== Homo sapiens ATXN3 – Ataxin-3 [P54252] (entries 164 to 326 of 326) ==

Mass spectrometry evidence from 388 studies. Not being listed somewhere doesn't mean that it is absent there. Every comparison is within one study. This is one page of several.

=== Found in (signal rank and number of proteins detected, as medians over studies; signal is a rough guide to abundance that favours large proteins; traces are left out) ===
- SK-MEL-147 cells  no. 4200 of 8000 (1 study)
- HFFF-TERT fibroblasts (Homo sapiens with human cytomegalovirus)  no. 3600 of 5800 (1 study)
- BLM cells  no. 4200 of 7700 (1 study)
- Capan-2 cells  no. 3300 of 4900 (1 study)
- MEG-01 cells  no. 4100 of 7400 (1 study)
- DLD-1 cells  no. 4500 of 8900 (3 studies, 3800 to 4600)
- hTERT RPE-1 cells  no. 4200 of 7800 (2 studies, 4000 to 4400)
- hESC-derived organoids  no. 4100 of 7200 (1 study)
- MDA-MB-231 cells  no. 3800 of 6400 (9 studies, middle half 3600 to 4800)
- Calu-3 cells (Homo sapiens with Severe acute respiratory syndrome coronavirus 2)  no. 4200 of 7500 (2 studies, 4000 to 4400)
- colon cancer cells  no. 3800 of 6100 (1 study)
- MDA-MB-468 cells  no. 5000 of 11000 (1 study)
- colon  no. 3600 of 5600 (2 studies, 2900 to 4400)
- iPSC-derived cardiomyocytes  no. 5100 of 11000 (1 study)
- colon goblet cells  no. 4000 of 6800 (1 study)
- U-87 MG cells  no. 4300 of 7900 (2 studies, 4200 to 4500)
- AGS cells  no. 3600 of 5300 (3 studies, 3500 to 4400)
- OCI-Ly1 cells  no. 4400 of 7900 (1 study)
- HAP1 cells  no. 4400 of 8100 (4 studies, 3800 to 4700)
- HEK293 Flp-In cells  no. 4500 of 8400 (1 study)
- A2780 cells  no. 4300 of 7600 (2 studies, 3400 to 5200)
- SKOV3-IP1 cells  no. 3900 of 6300 (1 study)
- Ewing sarcoma xenograft tumors (Homo sapiens with Mus musculus)  no. 3700 of 5600 (1 study)
- liver  no. 4000 of 6500 (2 studies, 3200 to 4800)
- pancreatic stroma  no. 3600 of 5300 (1 study)
- BJ-5ta cells  no. 4000 of 6400 (1 study)
- H460 cells  no. 4100 of 6500 (1 study)
- breast tumor  no. 3800 of 5800 (2 studies, 3100 to 4600)
- LPS141 cells  no. 4100 of 6600 (1 study)
- peripheral blood mononuclear cells  no. 3900 of 6100 (2 studies, 3700 to 4200)
- lung tumor  no. 4200 of 6800 (2 studies, 4100 to 4300)
- iPSC-derived midbrain progenitor cells  no. 4200 of 6700 (1 study)
- KYSE-270 cells  no. 4700 of 8300 (1 study)
- embryoid bodies  no. 5000 of 9500 (1 study)
- NCI-H1568 cells  no. 4400 of 7200 (1 study)
- telencephalic organoids  no. 4000 of 5900 (1 study)
- THP-1 cells  no. 4000 of 6000 (3 studies, 2200 to 4000)
- vertebra  no. 3900 of 5700 (1 study)
- MD55A3 cells  no. 4600 of 7700 (1 study)
- jejunal enterocytes  no. 4100 of 6200 (1 study)
- double-positive cells  no. 4000 of 5800 (1 study)
- JJN-3 cells  no. 4800 of 8400 (1 study)
- peripheral blood leukemia cells  no. 4000 of 5800 (1 study)
- breast  no. 4500 of 7300 (1 study)
- HaCaT cells (Homo sapiens with Human alphaherpesvirus 1)  no. 4300 of 6600 (1 study)
- neurons  no. 4000 of 5800 (1 study)
- SW1990 cells  no. 4400 of 7000 (1 study)
- A549-hACE2 cells  no. 4300 of 6700 (1 study)
- skin tumor  no. 4300 of 6500 (1 study)
- A549-hACE2 cells (Homo sapiens with Severe acute respiratory syndrome coronavirus 2)  no. 4400 of 6700 (1 study)
- HCT116 cells  no. 4400 of 6700 (11 studies, middle half 3800 to 5300)
- iPSC-derived neural cells  no. 4900 of 8300 (1 study)
- HFFF-TERT fibroblasts (Homo sapiens with Human betaherpesvirus 5)  no. 4700 of 7800 (1 study)
- SK-MEL-28 cells  no. 5600 of 11000 (1 study)
- mesenchymal stem cells  no. 4700 of 7500 (1 study)
- 293T cells (Homo sapiens with Severe acute respiratory syndrome coronavirus 2)  no. 4700 of 7600 (1 study)
- MM.1S cells  no. 4500 of 7000 (3 studies, 3000 to 4800)
- prefrontal cortex  no. 5000 of 8500 (1 study)
- MelJuSo cells  no. 4400 of 6700 (1 study)
- HepG2 cells  no. 4900 of 8200 (5 studies, 2200 to 5500)
- 293T cells  no. 4800 of 7600 (1 study)
- HT-1080 cells  no. 5000 of 8500 (2 studies, 4900 to 5200)
- MIA PaCa-2 cells  no. 4600 of 7000 (3 studies, 3300 to 6000)
- patient-derived tumoroids  no. 4500 of 6600 (1 study)
- GSC456 glioblastoma stem cells  no. 4600 of 7000 (1 study)
- placenta barrier model  no. 4700 of 7200 (1 study)
- kidney tubular epithelial cells  no. 5300 of 9200 (1 study)
- LX-2 cells  no. 4700 of 7300 (2 studies, 4600 to 4900)
- A673 cells  no. 4400 of 6300 (1 study)
- OECM-1 cells  no. 4600 of 6700 (1 study)
- iPSC-derived retinal pigment epithelium  no. 4900 of 7600 (1 study)
- 1BR3-hTERT cells  no. 4800 of 7400 (1 study)
- LS1034 cells  no. 5000 of 7900 (1 study)
- umbilical vein endothelial cells  no. 4600 of 6700 (1 study)
- PANC-1 cells  no. 5100 of 8200 (2 studies, 5000 to 5300)
- prostate cancer organoids  no. 4800 of 7100 (1 study)
- ARPE-19 cells  no. 5200 of 8300 (1 study)
- foreskin fibroblasts  no. 5400 of 9000 (1 study)
- valve interstitial cells  no. 5000 of 7600 (1 study)
- iPSC-derived astrocytes (Homo sapiens with JC polyomavirus)  no. 5000 of 7600 (1 study)
- cholangiocytes  no. 5000 of 7500 (1 study)
- PSN1 cells  no. 5500 of 8900 (1 study)
- 1321N1 cells  no. 6100 of 11000 (1 study)
- NCI-H929 cells  no. 5400 of 8500 (1 study)
- TT cells  no. 5300 of 8100 (1 study)
- medulloblastoma  no. 5300 of 8200 (1 study)
- Huh7 cells (Homo sapiens with Severe acute respiratory syndrome coronavirus 2)  no. 5200 of 7600 (1 study)
- medulloblastoma tumor  no. 5400 of 8300 (1 study)
- KCNR cells  no. 5600 of 8700 (1 study)
- Mast97 cells  no. 5700 of 8700 (1 study)
- head and neck squamous cell carcinoma tumor  no. 5800 of 9200 (1 study)
- MAST109 cells  no. 5700 of 8700 (1 study)
- Huh7 cells  no. 5600 of 8200 (5 studies, 4100 to 6700)
- COR-L24 cells  no. 5800 of 8500 (1 study)
- cultured cancer cells  no. 5800 of 8300 (1 study)
- SNU-C5 cells (Homo sapiens with Escherichia coli)  no. 6100 of 9100 (1 study)

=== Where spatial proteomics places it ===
- cytosol (UniProt gives nucleus and lysosome)  U2OS cells, Flp-In 293 cells, HEK293 cells
- cytosol  CFBE41o- cells

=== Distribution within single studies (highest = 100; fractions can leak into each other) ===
- LCC2 cells 100, MCF7 cells 89, HCC1187 cells 65, HCC70 cells 65, down to HCC1569 cells 45
- RPMI-7951 cells 100, A375 cells 88, G-361 cells 66, SH-4 cells 53, down to SK-MEL-1 cells 16
- Jurkat cells 100, SK-N-AS cells 64, CAL-33 cells 51, HEK293T cells 44
- SNU-387 cells 100, HLE cells 55, PH5CH hepatocytes 53, SNU-182 cells 49, down to Huh7 cells 18
- NCI-H2030 cells 100, MCF7 cells 71, Jurkat cells 53, A431 cells 49, down to NCI-H1975 cells 14
- SNU-387 cells 100, PH5CH-LTm cells 75, PH5CM-LTb1 cells 63, HLE cells 56, down to Huh7 cells 18
- fractions of neural stem cells: cytosol 100, whole 89, nucleus 31
- MOLM-16 cells 100, NOMO-1 cells 77, K562 cells 36

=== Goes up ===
- human BT474 breast cancer cells; 20 µM E2 vs untreated: 1.6x (n=4)
- human C3A hepatocellular carcinoma cells; 3D culture vs 2D culture: 1.9x (n=3)
- human Calu-3 cells; SARS-CoV-2 infection (24 h) vs mock: 1.6x (n=3)
- cultured human cells (FamC set); Torin vs DMSO: 1.4x (n=4)
- cultured human cells; FBL knockdown vs scrambled control, 96 h: 1.4x (n=3)
- human HT29 colorectal cancer cells; PHD2 and GSTP1 double knockout vs control: 1.5x (n=3)
- human imBMEP-A immortalized bone marrow erythroid progenitor cells; day 7 vs day 0 of differentiation: 1.7x (n=8)
- H9 human embryonic stem cells differentiating into induced neurons by NGN2 induction; day 6 vs day 0 of neuronal differentiation: 1.4x (n=2)
- H9 human embryonic stem cells differentiating into induced neurons by NGN2 induction; day 8 vs day 0 of neuronal differentiation: 1.6x (n=2)
- H9 human embryonic stem cells differentiating into induced neurons by NGN2 induction; day 10 vs day 0 of neuronal differentiation: 1.7x (n=2)
- H9 human embryonic stem cells differentiating into induced neurons by NGN2 induction; day 12 vs day 0 of neuronal differentiation: 1.7x (n=2)
- human iPSC-derived cells carrying doxycycline-inducible NGN2, cultured feeder-free; day 7 of neuronal induction vs undifferentiated iPSCs: 1.6x (n=3)
- human K029A melanoma cells; pitavastatin (24 h) vs DMSO, in BRAF-inhibitor resistant cells: 1.3x (n=3)
- human K029A melanoma cells; chronic BRAF-inhibitor resistant vs parental, both DMSO-treated: 1.3x (n=3)
- human LUHMES cells differentiated towards neurons in culture; day 15 of differentiation vs day 0, wild type: 1.6x (n=3)
- human MCF7 breast cancer cells; STARD7 shRNA knockdown vs control shRNA: 1.7x (n=3)
- human RD-ES Ewing sarcoma cells with doxycycline-inducible EWSR1-FLI1 shRNA; doxycycline-induced EWSR1-FLI1 knockdown vs untreated: 2.1x (n=3)

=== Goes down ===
- human 22Rv1 prostate cancer cells vs human RWPE-1 benign prostate epithelial cells; 22Rv1 prostate cancer cells vs benign RWPE-1 cells, both in MEM: 2.1x (n=3)
- purified blood neutrophil granulocytes from humans; leukocyte adhesion deficiency vs healthy: 2.3x (n=3)
- human Caco-2 cells; TNFa-mix vs untreated: 2.1x (n=6)
- esophageal biopsies from humans; Barrett's esophagus vs normal esophagus: 2.7x (n=5)
- human NCI-H1299 lung adenocarcinoma cells; PFN1 overexpression vs empty vector: 2x (n=3)
- human HCC827 lung adenocarcinoma cells; gefitinib-resistant HCC827/GR vs parental HCC827: 1.5x (n=3)
- human HCT-116 colon cancer cells; CB039 (24 h) vs DMSO: 1.6x (n=4)
- human HEK293T cells; MG132 vs DMSO in cysteine-free medium: 1.8x (n=4)
- human HFF-1 foreskin fibroblasts; HCMV infection (72 h) vs mock, in wild-type cells: 1.5x (n=4)
- induced hepatocytes differentiated from human iPSCs in culture vs human induced pluripotent stem cells; induced hepatocytes vs iPSCs, both control: quantified only in iPSC control (n=5)
- human Ff-I01 iPSCs differentiated into hepatocyte-like cells in 2D culture; day 4 of differentiation vs day 0 iPSCs: 1.8x (n=2)
- human Ff-I01 iPSCs differentiated into hepatocyte-like cells in 2D culture; day 7 of differentiation vs day 0 iPSCs: 2.6x (n=3)
- human Ff-I01 iPSCs differentiated into hepatocyte-like cells in 2D culture; day 9 of differentiation vs day 0 iPSCs: 2.7x (n=3)
- human Ff-I01 iPSCs differentiated into hepatocyte-like cells in 2D culture; day 11 of differentiation vs day 0 iPSCs: 3.1x (n=3); this study has 3 more such comparisons
- primary human myotubes differentiated in culture from skeletal muscle myoblasts in serum-free medium; day 10 vs day 1 of differentiation, with IGF1: 6.7x (n=4)
- human PaTu-8988T pancreatic cancer cells; 5 uM brequinar (24 h) vs DMSO: 1.4x (n=3)
- human PC3 prostate cancer cells vs human RWPE-1 benign prostate epithelial cells; PC3 prostate cancer cells vs benign RWPE-1 cells, both in MEM: 3.1x (n=3)
- human ReNcell neural stem cells differentiated into neurons; day 18 vs day 0 of neuronal induction, 2D culture: 1.3x (n=2)
- human SH-SY5Y neuroblastoma cells; retinoic acid in 10% FBS for 6 days vs undifferentiated: 1.5x (n=3)
- full-thickness skin biopsies from leg wounds of healthy older adults; 7 days after wounding vs 1 day after wounding: 1.3x (n=14)
- human UM-Chor1 chordoma cells expressing Cas9; TBXT-inhibiting DARPin D4 vs control DARPin E3_5, both with non-targeting sgRNA: 1.6x (n=3)

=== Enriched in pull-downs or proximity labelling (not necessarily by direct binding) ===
- streptavidin pull-downs of biotinylated proteins from human A375 melanoma cells expressing TurboID-HMGB2 vs streptavidin pull-downs of biotinylated proteins from human A375 melanoma cells expressing nuclear-localized TurboID; TurboID-HMGB2 pull-down vs nuclear-localized TurboID control: 2.3x (n=3)
- anti-GFP pull-downs from human HEK293 cells infected with ASFV; GFP-A151R pull-down vs GFP alone: quantified only in A151R (n=3)
- Strep affinity pull-downs from human HEK293T cells; TwinStrep-AMPK alpha1 pull-down vs vector control pull-down: 4.3x (n=3)
- Strep-Tactin pull-downs from human HEK293T cell lysate; ubiquitin pull-down vs empty beads: quantified only in ubiquitin (n=3)

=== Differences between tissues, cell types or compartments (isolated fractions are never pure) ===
- Homo sapiens CD4+ T cells; nucleus vs cytosol, resting cells: 5.3x lower (n=3)
- Homo sapiens CD4+ T cells; membrane/organelle fraction vs cytosol, resting cells: 3.3x lower (n=3)
- human HEK293T cells expressing cleavable epitope-tagged REEP5; microsomes vs cell lysate: 1.6x lower (n=3)
- Homo sapiens; HepG2 cells vs PH5CH hepatocytes: 2x lower (n=3)
- human neural stem cells; nucleus vs whole cell input: 2.9x lower (n=4)
- human neural stem cells; nucleus vs cytosol: 3.3x lower (n=4)

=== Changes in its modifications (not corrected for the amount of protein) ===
- K117 ubiquitylation (GlyGly on lysine) (P54252): left atrial appendage tissue of patients undergoing cardiac valve surgery; atrial fibrillation vs sinus rhythm: 2.2x higher (n=3)
- K190 ubiquitylation (GlyGly on lysine) (P54252): left atrial appendage tissue of patients undergoing cardiac valve surgery; atrial fibrillation vs sinus rhythm: 1.7x higher (n=3)
- S260 phosphorylation (P54252): human DLD-1 cells; 10% serum (10 min) vs untreated: 2.5x lower (n=4)
- S265 phosphorylation (P54252): human cardiac myocytes (HCM) in culture; 10% serum (10 min) vs untreated: 2.4x higher (n=4)
- S265 phosphorylation (P54252): human DLD-1 cells; 10% serum (10 min) vs untreated: 4.6x higher (n=4)
- S265 phosphorylation (P54252): human HaCaT cells; 10% serum (10 min) vs untreated: 6.8x higher (n=4)
- S265 phosphorylation (P54252): human ML-1 cells; 10% serum (10 min) vs untreated: 8.9x higher (n=4)
- S265 phosphorylation (P54252): human OVCAR5 ovarian cancer cells; cisplatin for 24 h vs untreated, V5 control cells: 1.9x higher (n=4)
- S265 phosphorylation (P54252): human skin-derived mast cells cultured from skin; SCF (8 min) vs untreated: quantified only in SCF 8 min (n=3)